Aggf1 (Angiogenic factor with G patch and FHA domains 1), Mus musculus

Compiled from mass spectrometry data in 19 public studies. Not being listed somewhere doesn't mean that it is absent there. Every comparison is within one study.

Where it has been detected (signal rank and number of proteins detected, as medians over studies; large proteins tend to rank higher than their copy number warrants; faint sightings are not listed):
• embryonic stem cells | rank 3100 of 5500 (2 studies, 3000 to 3300)
• spermatogonia | rank 4400 of 7300 (1 study)
• B cells | rank 4600 of 7500 (1 study)
• spinal cord stem cell cultures | rank 4700 of 7700 (1 study)
• Th2 cells | rank 4800 of 7200 (2 studies)
• microglia | rank 4800 of 7000 (1 study)
• bone marrow-derived macrophages | rank 5500 of 7800 (1 study)

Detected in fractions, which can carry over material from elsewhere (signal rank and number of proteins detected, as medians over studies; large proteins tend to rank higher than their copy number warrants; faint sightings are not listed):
• embryonic stem cells, chromatin | rank 2300 of 7900 (1 study)

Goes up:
• LPS and IL-4 (24 h) vs naive [CD19+ B cells sorted from lymph nodes of adult C57BL/6 mice]: 2.5x (n=3)
• anti-CD40 (40 h) vs naive [B cells purified from lymph nodes of adult C57BL/6 mice]: 1.8x (n=3)
• anti-CD40 + IL-4 (40 h) vs naive [B cells purified from lymph nodes of adult C57BL/6 mice]: 3x (n=3)
• anti-IgM (40 h) vs naive [B cells purified from lymph nodes of adult C57BL/6 mice]: 2.7x (n=3)
• anti-IgM + anti-CD40 (40 h) vs naive [B cells purified from lymph nodes of adult C57BL/6 mice]: 4.1x (n=3); this study has 2 more such comparisons
• CD3/CD28 stimulation for 48 h vs not stimulated, Foxk1 knockout [CD8+ T cells from wild-type mice]: 2x (n=4)
• wild-type C. rodentium-attached cells (6 dpi) vs uninfected [EpCAM+ colonic epithelial cells sorted from distal colon of C57BL/6 mice]: 1.5x (n=3)
• CRM12 C. rodentium-attached cells (6 dpi) vs uninfected [EpCAM+ colonic epithelial cells sorted from distal colon of C57BL/6 mice]: 1.4x (n=3)

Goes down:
• TLR9 ligand added vs none, in wild-type B cells stimulated with anti-IgM and anti-CD40 [splenic CD23+ B cells from mice, purified and stimulated in vitro]: 1.6x (n=4)
• TLR9 ligand added vs none, in Rock1 knockout B cells stimulated with anti-IgM and anti-CD40 [splenic CD23+ B cells from mice, purified and stimulated in vitro]: 1.7x (n=4)
• 72 h of epiblast-like cell induction vs untreated [mouse embryonic stem cells (E14TG2a) differentiated towards epiblast-like cells]: 1.8x (n=4)
• IgE, IL-4 and IL-33 vs untreated [cultured primary mouse mast cells]: 1.7x (n=4)
• 24 h 2D culture of primary hepatocytes vs whole liver [primary hepatocytes isolated from liver of adult male C57BL/6NTac mice and 2D-cultured vs liver of adult male C57BL/6NTac mice]: quantified only in Liver (n=8)
• LPS vs untreated, in ROSA control knockout cells [RAW264.7-Dox-Cas9 mouse macrophage cells with Cas9 induced by doxycycline]: 1.6x (n=3)
• zygotene vs leptotene spermatocytes [sorted male germ cells from mouse testis]: 3.3x (n=3)

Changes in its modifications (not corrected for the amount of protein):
• S10 phosphorylation (Q7TN31): etoposide (0.5 µM, 4 h) vs untreated [mouse embryonic stem cells grown in SILAC medium]: 3.9x lower (n=2)
• S18 phosphorylation (Q7TN31): EPO vs untreated, wild-type JAK2 [mouse Ba/F3 pro-B cells expressing JAK2]: quantified only in WT untreated (n=4)
• S308 phosphorylation (Q7TN31): Ybx1 shRNA knockdown vs non-targeting shRNA [mouse Ba/F3 pro-B cells expressing JAK2 V617F]: 2x lower (n=4)
• S7 phosphorylation (Q7TN31): etoposide (0.5 µM, 4 h) vs untreated [mouse embryonic stem cells grown in SILAC medium]: 4.2x lower (n=2)